Arabidopsis thaliana APUM2 (Pumilio homolog 2)

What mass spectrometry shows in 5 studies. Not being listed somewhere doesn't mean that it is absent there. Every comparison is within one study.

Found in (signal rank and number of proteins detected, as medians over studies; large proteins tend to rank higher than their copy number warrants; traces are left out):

* whole plant	rank 5700 of 10000 (1 study)

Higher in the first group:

* leaves of 28-day-old Arabidopsis thaliana plants | pNHP1 line vs wild type | 10-fold (n=3)
* leaves of 28-day-old Arabidopsis thaliana plants | pNHP2 line vs wild type | 8.2-fold (n=3)

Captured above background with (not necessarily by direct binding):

* oligo(dT) RNA interactome capture pull-downs from leaves of mature Arabidopsis thaliana Col-0 plants | UV crosslinked vs non-crosslinked oligo(dT) capture | quantified only in UV crosslinked (n=4)
* transgenic Arabidopsis thaliana seedlings expressing TurboID fusions, grown 16 days on 14N or 15N medium | BIN2-YFP-TurboID vs YFP-YFP-TurboID proximity labeling | 11-fold (n=2)

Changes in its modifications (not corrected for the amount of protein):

* S280 phosphorylation (Q9ZW06): Arabidopsis thaliana suspension cell cultures | phosphate vs phosphate-starved | 2.1-fold higher (n=4)
* S288 phosphorylation (Q9ZW06): Arabidopsis thaliana suspension cell cultures | phosphate vs phosphate-starved | 7.4-fold higher (n=4)
* S288 phosphorylation (Q9ZW06): Arabidopsis thaliana suspension cell cultures | phosphate vs phosphite | 8.2-fold higher (n=3)
* T284 phosphorylation (Q9ZW06): Arabidopsis thaliana suspension cell cultures | phosphate vs phosphate-starved | 2.2-fold higher (n=4)